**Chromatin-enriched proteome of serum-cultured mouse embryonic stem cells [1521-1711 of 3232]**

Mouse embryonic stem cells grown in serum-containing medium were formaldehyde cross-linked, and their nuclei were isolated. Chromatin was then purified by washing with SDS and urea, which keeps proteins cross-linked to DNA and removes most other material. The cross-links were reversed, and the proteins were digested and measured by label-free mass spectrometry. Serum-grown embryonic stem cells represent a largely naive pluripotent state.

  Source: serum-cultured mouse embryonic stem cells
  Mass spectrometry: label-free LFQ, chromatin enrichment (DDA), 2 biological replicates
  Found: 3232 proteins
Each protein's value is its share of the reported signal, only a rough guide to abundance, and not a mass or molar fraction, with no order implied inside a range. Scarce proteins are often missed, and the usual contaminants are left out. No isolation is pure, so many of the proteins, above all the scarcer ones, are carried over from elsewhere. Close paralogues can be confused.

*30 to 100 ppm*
{"Gene": "Abcf2", "Description": "ATP-binding cassette sub-family F member 2", "Annotated in": ""}
{"Gene": "Adar", "Description": "Double-stranded RNA-specific adenosine deaminase", "Annotated in": "cytoplasm and nucleus"}
{"Gene": "Adk", "Description": "Adenosine kinase", "Annotated in": "nucleus and cytoplasm"}
{"Gene": "Adnp2", "Description": "Activity-dependent neuroprotector homeobox protein 2", "Annotated in": "nucleus"}
{"Gene": "Akap9", "Description": "A kinase anchor protein 9", "Annotated in": ""}
{"Gene": "Arcn1", "Description": "Coatomer subunit delta", "Annotated in": "cytoplasm and Golgi"}
{"Gene": "Arf4", "Description": "ADP-ribosylation factor 4", "Annotated in": "Golgi and membrane"}
{"Gene": "Arid3b", "Description": "AT-rich interactive domain-containing protein 3B", "Annotated in": "nucleus"}
{"Gene": "Arid4a", "Description": "AT-rich interactive domain-containing protein 4A", "Annotated in": "nucleus"}
{"Gene": "Arid4b", "Description": "AT-rich interactive domain-containing protein 4B", "Annotated in": "nucleus"}
{"Gene": "Arih1", "Description": "E3 ubiquitin-protein ligase ARIH1", "Annotated in": "cytoplasm and nucleus"}
{"Gene": "Arih2", "Description": "E3 ubiquitin-protein ligase ARIH2", "Annotated in": "nucleus and cytoplasm"}
{"Gene": "Armc6", "Description": "Armadillo repeat-containing protein 6", "Annotated in": ""}
{"Gene": "Arnt", "Description": "Aryl hydrocarbon receptor nuclear translocator", "Annotated in": "nucleus"}
{"Gene": "Bag6", "Description": "Large proline-rich protein BAG6", "Annotated in": "cytoplasm and cytosol"}
{"Gene": "Bbx", "Description": "HMG box transcription factor BBX", "Annotated in": "nucleus"}
{"Gene": "Brd9", "Description": "Bromodomain-containing protein 9", "Annotated in": "nucleus"}
{"Gene": "Brms1", "Description": "Breast cancer metastasis-suppressor 1 homolog", "Annotated in": "nucleus and cytoplasm"}
{"Gene": "Brpf1", "Description": "Peregrin", "Annotated in": "nucleus and chromosome"}
{"Gene": "Brwd1", "Description": "Bromodomain and WD repeat-containing protein 1", "Annotated in": "cytoplasm and nucleus"}
{"Gene": "Capza1", "Description": "F-actin-capping protein subunit alpha-1", "Annotated in": "cytoplasm and cytoskeleton"}
{"Gene": "Cdk2", "Description": "Cyclin-dependent kinase 2", "Annotated in": "cytoplasm and cytoskeleton"}
{"Gene": "Cfap20", "Description": "Cilia- and flagella-associated protein 20", "Annotated in": "nucleus and cytoplasm"}
{"Gene": "Cgn", "Description": "Cingulin", "Annotated in": "cell junction and tight junction"}
{"Gene": "Chd1l", "Description": "Chromodomain-helicase-DNA-binding protein 1-like", "Annotated in": "nucleus and chromosome"}
{"Gene": "Chordc1", "Description": "Cysteine and histidine-rich domain-containing protein 1", "Annotated in": ""}
{"Gene": "Clp1", "Description": "Polyribonucleotide 5'-hydroxyl-kinase Clp1", "Annotated in": "nucleus"}
{"Gene": "Cmpk1", "Description": "UMP-CMP kinase", "Annotated in": "nucleus and cytoplasm"}
{"Gene": "Cndp2", "Description": "Cytosolic non-specific dipeptidase", "Annotated in": "cytoplasm"}
{"Gene": "Cpne1", "Description": "Copine-1", "Annotated in": "nucleus and cytoplasm"}
{"Gene": "Cpne3", "Description": "Copine-3", "Annotated in": "nucleus and cytoplasm"}
{"Gene": "Crip2", "Description": "Cysteine-rich protein 2", "Annotated in": ""}
{"Gene": "Csnk2a2", "Description": "Casein kinase II subunit alpha'", "Annotated in": "nucleus and cytoplasm"}
{"Gene": "Dcp1a", "Description": "mRNA-decapping enzyme 1A", "Annotated in": "cytoplasm and p-body"}
{"Gene": "Derpc", "Description": "Decreased expression in renal and prostate cancer protein", "Annotated in": "nucleus"}
{"Gene": "Dhx35", "Description": "Probable ATP-dependent RNA helicase DHX35", "Annotated in": ""}
{"Gene": "Diaph1", "Description": "Protein diaphanous homolog 1", "Annotated in": "cell membrane and cell projection"}
{"Gene": "Dnaaf5", "Description": "Dynein axonemal assembly factor 5", "Annotated in": "cytoplasm and cytoplasmic granule"}
{"Gene": "Drap1", "Description": "Dr1-associated corepressor", "Annotated in": "nucleus"}
{"Gene": "E9QJY4", "Description": "", "Annotated in": ""}
{"Gene": "Edf1", "Description": "Endothelial differentiation-related factor 1", "Annotated in": "cytoplasm and nucleus"}
{"Gene": "Eif3g", "Description": "Eukaryotic translation initiation factor 3 subunit G", "Annotated in": "cytoplasm and nucleus"}
{"Gene": "Eif3h", "Description": "Eukaryotic translation initiation factor 3 subunit H", "Annotated in": "cytoplasm"}
{"Gene": "Eif4g1", "Description": "Eukaryotic translation initiation factor 4 gamma 1", "Annotated in": "cytoplasm and nucleus"}
{"Gene": "Elp1", "Description": "Elongator complex protein 1", "Annotated in": "cytoplasm and nucleus"}
{"Gene": "Eny2", "Description": "Transcription and mRNA export factor ENY2", "Annotated in": "nucleus and nucleoplasm"}
{"Gene": "Epop", "Description": "Elongin BC and Polycomb repressive complex 2-associated protein", "Annotated in": "nucleus and chromosome"}
{"Gene": "Eps15l1", "Description": "Epidermal growth factor receptor substrate 15-like 1", "Annotated in": "cell membrane and nucleus"}
{"Gene": "Ess2", "Description": "Splicing factor ESS-2 homolog", "Annotated in": "nucleus"}
{"Gene": "Exosc1", "Description": "Exosome complex component CSL4", "Annotated in": "nucleus and nucleolus"}
{"Gene": "Exosc5", "Description": "Exosome complex component RRP46", "Annotated in": "nucleus and nucleolus"}
{"Gene": "Eya3", "Description": "Protein phosphatase EYA3", "Annotated in": "cytoplasm and nucleus"}
{"Gene": "Farsa", "Description": "Phenylalanine--tRNA ligase alpha subunit", "Annotated in": "cytoplasm"}
{"Gene": "Fkbp3", "Description": "Peptidyl-prolyl cis-trans isomerase FKBP3", "Annotated in": "nucleus"}
{"Gene": "Gcfc2", "Description": "Intron Large complex component GCFC2", "Annotated in": "nucleus and nucleoplasm"}
{"Gene": "Gm21994", "Description": "", "Annotated in": ""}
{"Gene": "Golga3", "Description": "Golgin subfamily A member 3", "Annotated in": "cytoplasm and Golgi"}
{"Gene": "Gon4l", "Description": "GON-4-like protein", "Annotated in": "nucleus"}
{"Gene": "Gpkow", "Description": "G-patch domain and KOW motifs-containing protein", "Annotated in": "nucleus"}
{"Gene": "Gse1", "Description": "Genetic suppressor element 1", "Annotated in": ""}
{"Gene": "Gsr", "Description": "Glutathione reductase, mitochondrial", "Annotated in": "mitochondrion and cytoplasm"}
{"Gene": "Gtf2h2", "Description": "General transcription factor IIH subunit 2", "Annotated in": "nucleus"}
{"Gene": "Gtse1", "Description": "G2 and S phase-expressed protein 1", "Annotated in": "cytoplasm and cytoskeleton"}
{"Gene": "H1f10", "Description": "H1 histone family, member X", "Annotated in": ""}
{"Gene": "Herc4", "Description": "Probable E3 ubiquitin-protein ligase HERC4", "Annotated in": "cytoplasm and cytosol"}
{"Gene": "Hmg20a", "Description": "High mobility group protein 20A", "Annotated in": "nucleus"}
{"Gene": "Hmmr", "Description": "Hyaluronan mediated motility receptor", "Annotated in": "cell surface and cytoplasm"}
{"Gene": "Hspd1", "Description": "60 kDa heat shock protein, mitochondrial", "Annotated in": "mitochondrion"}
{"Gene": "Ilkap", "Description": "Integrin-linked kinase-associated serine/threonine phosphatase 2C", "Annotated in": "cytoplasm"}
{"Gene": "Ints5", "Description": "Integrator complex subunit 5", "Annotated in": "nucleus and cytoplasm"}
{"Gene": "Ints8", "Description": "Integrator complex subunit 8", "Annotated in": "nucleus and chromosome"}
{"Gene": "Jade3", "Description": "Protein Jade-3", "Annotated in": ""}
{"Gene": "Kansl2", "Description": "KAT8 regulatory NSL complex subunit 2", "Annotated in": "nucleus and mitochondrion"}
{"Gene": "Kansl3", "Description": "KAT8 regulatory NSL complex subunit 3", "Annotated in": "nucleus and mitochondrion"}
{"Gene": "Kars1", "Description": "Lysine--tRNA ligase", "Annotated in": "cytoplasm and cytosol"}
{"Gene": "Kat8", "Description": "Histone acetyltransferase KAT8", "Annotated in": "nucleus and chromosome"}
{"Gene": "Khdc4", "Description": "KH homology domain-containing protein 4", "Annotated in": "nucleus and cytoplasm"}
{"Gene": "Klf4", "Description": "Krueppel-like factor 4", "Annotated in": "nucleus and cytoplasm"}
{"Gene": "Kpna4", "Description": "Importin subunit alpha-3", "Annotated in": "cytoplasm and nucleus"}
{"Gene": "Lamb1", "Description": "Laminin subunit beta-1", "Annotated in": "secreted and extracellular space"}
{"Gene": "Lire1", "Description": "LINE-1 retrotransposable element ORF1 protein", "Annotated in": "nucleus and nucleolus"}
{"Gene": "Llph", "Description": "Protein LLP homolog", "Annotated in": "nucleus and nucleolus"}
{"Gene": "Lsm4", "Description": "U6 snRNA-associated Sm-like protein LSm4", "Annotated in": "nucleus"}
{"Gene": "Map4k4", "Description": "Mitogen-activated protein kinase kinase kinase kinase 4", "Annotated in": "cytoplasm"}
{"Gene": "Max", "Description": "Protein max", "Annotated in": "nucleus and cell projection"}
{"Gene": "Maz", "Description": "Myc-associated zinc finger protein", "Annotated in": "nucleus"}
{"Gene": "Med23", "Description": "Mediator of RNA polymerase II transcription subunit 23", "Annotated in": "nucleus"}
{"Gene": "Mepce", "Description": "7SK snRNA methylphosphate capping enzyme", "Annotated in": "nucleus"}
{"Gene": "Mov10", "Description": "Putative helicase MOV-10", "Annotated in": "cytoplasm and p-body"}
{"Gene": "Mrfap1", "Description": "MORF4 family-associated protein 1", "Annotated in": "nucleus and cytoplasm"}
{"Gene": "N4bp1", "Description": "NEDD4-binding protein 1", "Annotated in": "cytoplasm and cytosol"}
{"Gene": "Ncaph2", "Description": "Condensin-2 complex subunit H2", "Annotated in": "nucleus"}
{"Gene": "Nedd8", "Description": "Ubiquitin-like protein NEDD8", "Annotated in": "nucleus"}
{"Gene": "Nop10", "Description": "H/ACA ribonucleoprotein complex subunit 3", "Annotated in": "nucleus and nucleolus"}
{"Gene": "Nsd2", "Description": "Histone-lysine N-methyltransferase NSD2", "Annotated in": "nucleus and chromosome"}
{"Gene": "Nsmce2", "Description": "E3 SUMO-protein ligase NSE2", "Annotated in": "nucleus and chromosome"}
{"Gene": "Nudcd1", "Description": "NudC domain-containing protein 1", "Annotated in": "cytoplasm and nucleus"}
{"Gene": "Nudt5", "Description": "ADP-sugar pyrophosphatase", "Annotated in": "nucleus"}
{"Gene": "Nufip1", "Description": "FMR1-interacting protein NUFIP1", "Annotated in": "nucleus"}
{"Gene": "Oga", "Description": "Protein O-GlcNAcase", "Annotated in": "cytoplasm and nucleus"}
{"Gene": "Papolg", "Description": "Poly(A) polymerase gamma", "Annotated in": "nucleus"}
{"Gene": "Pawr", "Description": "PRKC apoptosis WT1 regulator protein", "Annotated in": "cytoplasm and nucleus"}
{"Gene": "Pcgf2", "Description": "Polycomb group RING finger protein 2", "Annotated in": "nucleus"}
{"Gene": "Pdcd5", "Description": "Programmed cell death protein 5", "Annotated in": ""}
{"Gene": "Pfdn2", "Description": "Prefoldin subunit 2", "Annotated in": "nucleus and cytoplasm"}
{"Gene": "Picalm", "Description": "Phosphatidylinositol-binding clathrin assembly protein", "Annotated in": "cell membrane and membrane"}
{"Gene": "Plin3", "Description": "Perilipin-3", "Annotated in": "lipid droplet and endosome membrane"}
{"Gene": "Pms1", "Description": "PMS1 homolog 1, mismatch repair system component", "Annotated in": ""}
{"Gene": "Pnisr", "Description": "Arginine/serine-rich protein PNISR", "Annotated in": "nucleus"}
{"Gene": "Pnp", "Description": "Purine nucleoside phosphorylase", "Annotated in": "cytoplasm"}
{"Gene": "Polr1f", "Description": "DNA-directed RNA polymerase I subunit RPA43", "Annotated in": "nucleus and nucleolus"}
{"Gene": "Pou2f1", "Description": "POU domain, class 2, transcription factor 1", "Annotated in": "nucleus"}
{"Gene": "Prdm2", "Description": "PR domain zinc finger protein 2", "Annotated in": ""}
{"Gene": "Prdx4", "Description": "Peroxiredoxin-4", "Annotated in": "cytoplasm and endoplasmic reticulum"}
{"Gene": "Prmt7", "Description": "Protein arginine N-methyltransferase 7", "Annotated in": "cytoplasm and cytosol"}
{"Gene": "Prph", "Description": "Peripherin", "Annotated in": "cytoplasm and cytoskeleton"}
{"Gene": "Psma5", "Description": "Proteasome subunit alpha type-5", "Annotated in": "cytoplasm and nucleus"}
{"Gene": "Psma7", "Description": "Proteasome subunit alpha type-7", "Annotated in": "cytoplasm and nucleus"}
{"Gene": "Psmc3", "Description": "26S proteasome regulatory subunit 6A", "Annotated in": "cytoplasm and nucleus"}
{"Gene": "Psmc3ip", "Description": "Homologous-pairing protein 2 homolog", "Annotated in": "nucleus"}
{"Gene": "Psmc4", "Description": "26S proteasome regulatory subunit 6B", "Annotated in": "cytoplasm and nucleus"}
{"Gene": "Psmd13", "Description": "26S proteasome non-ATPase regulatory subunit 13", "Annotated in": ""}
{"Gene": "Rab7a", "Description": "Ras-related protein Rab-7a", "Annotated in": "cytoplasmic vesicle and phagosome membrane"}
{"Gene": "Rad51ap1", "Description": "RAD51-associated protein 1", "Annotated in": "chromosome and nucleus"}
{"Gene": "Rbfox2/Rbfox1", "Description": "RNA binding protein fox-1 homolog 2", "Annotated in": "nucleus and cytoplasm"}
{"Gene": "Rbm38/Rbm24", "Description": "RNA-binding protein 38", "Annotated in": "cytoplasm and cytosol"}
{"Gene": "Rbm42", "Description": "RNA-binding protein 42", "Annotated in": "nucleus and cytoplasm"}
{"Gene": "Riox1", "Description": "Ribosomal oxygenase 1", "Annotated in": "nucleus and nucleolus"}
{"Gene": "Rnaseh2a", "Description": "Ribonuclease H2 subunit A", "Annotated in": "nucleus"}
{"Gene": "Rnaseh2b", "Description": "Ribonuclease H2 subunit B", "Annotated in": "nucleus"}
{"Gene": "Rnf114", "Description": "E3 ubiquitin-protein ligase RNF114", "Annotated in": "cytoplasm and nucleus"}
{"Gene": "Rpa3", "Description": "Replication protein A 14 kDa subunit", "Annotated in": "nucleus"}
{"Gene": "Rpl28", "Description": "Large ribosomal subunit protein eL28", "Annotated in": "cytoplasm"}
{"Gene": "Rpl34", "Description": "Large ribosomal subunit protein eL34", "Annotated in": "cytoplasm and cytosol"}
{"Gene": "Rpl9", "Description": "Large ribosomal subunit protein uL6", "Annotated in": "cytoplasm"}
{"Gene": "Rps20", "Description": "Small ribosomal subunit protein uS10", "Annotated in": "cytoplasm"}
{"Gene": "Rps27", "Description": "Small ribosomal subunit protein eS27", "Annotated in": "cytoplasm and nucleus"}
{"Gene": "Rpusd2", "Description": "Pseudouridylate synthase RPUSD2", "Annotated in": ""}
{"Gene": "Rreb1", "Description": "Ras-responsive element-binding protein 1", "Annotated in": "nucleus"}
{"Gene": "Rrm1", "Description": "Ribonucleoside-diphosphate reductase large subunit", "Annotated in": "cytoplasm"}
{"Gene": "Rsbn1l", "Description": "Round spermatid basic protein 1-like", "Annotated in": ""}
{"Gene": "Saal1", "Description": "Protein SAAL1", "Annotated in": "nucleus"}
{"Gene": "Samd1", "Description": "Sterile alpha motif domain-containing protein 1", "Annotated in": "nucleus and chromosome"}
{"Gene": "Sap30", "Description": "Histone deacetylase complex subunit SAP30", "Annotated in": "nucleus"}
{"Gene": "Sars1", "Description": "Serine--tRNA ligase, cytoplasmic", "Annotated in": "cytoplasm and nucleus"}
{"Gene": "Sbds", "Description": "Ribosome maturation protein SBDS", "Annotated in": "cytoplasm and nucleus"}
{"Gene": "Sec13", "Description": "Protein SEC13 homolog", "Annotated in": "cytoplasmic vesicle and copii-coated vesicle membrane"}
{"Gene": "Septin11", "Description": "Septin-11", "Annotated in": "cytoplasm and cytoskeleton"}
{"Gene": "Septin2", "Description": "Septin-2", "Annotated in": "cytoplasm and cytoskeleton"}
{"Gene": "Sin3b", "Description": "Paired amphipathic helix protein Sin3b", "Annotated in": "nucleus"}
{"Gene": "Slc25a5", "Description": "ADP/ATP translocase 2", "Annotated in": "mitochondrion and membrane"}
{"Gene": "Smarcal1", "Description": "SWI/SNF-related matrix-associated actin-dependent regulator of chromatin subfamily A-like protein 1", "Annotated in": "nucleus"}
{"Gene": "Smyd5", "Description": "Protein-lysine N-trimethyltransferase SMYD5", "Annotated in": "cytoplasm"}
{"Gene": "Snx5", "Description": "Sorting nexin-5", "Annotated in": "endosome and early endosome"}
{"Gene": "Sp3", "Description": "Transcription factor Sp3", "Annotated in": "nucleus and pml body"}
{"Gene": "Spr", "Description": "Sepiapterin reductase", "Annotated in": "cytoplasm"}
{"Gene": "Steep1", "Description": "STING ER exit protein", "Annotated in": "cytoplasm and endoplasmic reticulum"}
{"Gene": "Suv39h2", "Description": "Histone-lysine N-methyltransferase SUV39H2", "Annotated in": "nucleus and chromosome"}
{"Gene": "Taf2", "Description": "Transcription initiation factor TFIID subunit 2", "Annotated in": "nucleus"}
{"Gene": "Taf9/Taf9b", "Description": "Transcription initiation factor TFIID subunit 9", "Annotated in": "nucleus"}
{"Gene": "Tasor2", "Description": "Protein TASOR 2", "Annotated in": ""}
{"Gene": "Tdp1", "Description": "Tyrosyl-DNA phosphodiesterase 1", "Annotated in": "nucleus and cytoplasm"}
{"Gene": "Tmem201", "Description": "Transmembrane protein 201", "Annotated in": "nucleus"}
{"Gene": "Tns1", "Description": "Tensin-1", "Annotated in": "cell surface and cell junction"}
{"Gene": "Tonsl", "Description": "Tonsoku-like protein", "Annotated in": "nucleus and chromosome"}
{"Gene": "Trim27", "Description": "Zinc finger protein RFP", "Annotated in": "nucleus and cytoplasm"}
{"Gene": "Trnt1", "Description": "CCA tRNA nucleotidyltransferase 1, mitochondrial", "Annotated in": "mitochondrion and cytoplasm"}
{"Gene": "Ttf1", "Description": "Transcription termination factor 1", "Annotated in": "nucleus and nucleolus"}
{"Gene": "Ttk", "Description": "Dual specificity protein kinase TTK", "Annotated in": ""}
{"Gene": "Txnrd1", "Description": "Thioredoxin reductase 1, cytoplasmic", "Annotated in": "cytoplasm"}
{"Gene": "Ube2d2/Ube2d3", "Description": "Ubiquitin-conjugating enzyme E2 D2", "Annotated in": ""}
{"Gene": "Ube2k", "Description": "Ubiquitin-conjugating enzyme E2 K", "Annotated in": "cytoplasm"}
{"Gene": "Ubr2", "Description": "E3 ubiquitin-protein ligase UBR2", "Annotated in": "nucleus and chromosome"}
{"Gene": "Uchl1", "Description": "Ubiquitin carboxyl-terminal hydrolase isozyme L1", "Annotated in": "cytoplasm and endoplasmic reticulum"}
{"Gene": "Ufd1", "Description": "Ubiquitin recognition factor in ER-associated degradation protein 1", "Annotated in": "nucleus and cytoplasm"}
{"Gene": "Urod", "Description": "Uroporphyrinogen decarboxylase", "Annotated in": "cytoplasm and cytosol"}
{"Gene": "Usp34", "Description": "Ubiquitin carboxyl-terminal hydrolase 34", "Annotated in": ""}
{"Gene": "Vps35", "Description": "Vacuolar protein sorting-associated protein 35", "Annotated in": "cytoplasm and membrane"}
{"Gene": "Wbp4", "Description": "WW domain-binding protein 4", "Annotated in": "nucleus"}
{"Gene": "Xpo4", "Description": "Exportin-4", "Annotated in": "cytoplasm and nucleus"}
{"Gene": "Yeats2", "Description": "YEATS domain-containing protein 2", "Annotated in": "nucleus"}
{"Gene": "Yeats4", "Description": "YEATS domain-containing protein 4", "Annotated in": "nucleus"}
{"Gene": "Zbtb11", "Description": "Zinc finger and BTB domain-containing protein 11", "Annotated in": "nucleus and nucleolus"}
{"Gene": "Zc3h8", "Description": "Zinc finger CCCH domain-containing protein 8", "Annotated in": "nucleus"}
{"Gene": "Zfc3h1", "Description": "Zinc finger, C3H1-type containing", "Annotated in": ""}
{"Gene": "Zfp512b", "Description": "Zinc finger protein 512B", "Annotated in": ""}
{"Gene": "Zfp62", "Description": "Zinc finger protein 62", "Annotated in": "nucleus"}
{"Gene": "Zic3/Zic1", "Description": "Zinc finger protein ZIC 3", "Annotated in": "nucleus and cytoplasm"}
{"Gene": "Znf516", "Description": "Zinc finger protein 516", "Annotated in": "nucleus"}
{"Gene": "Znhit3", "Description": "Zinc finger HIT domain-containing protein 3", "Annotated in": "cytoplasm and nucleus"}
{"Gene": "Zranb3", "Description": "DNA annealing helicase and endonuclease ZRANB3", "Annotated in": "nucleus and chromosome"}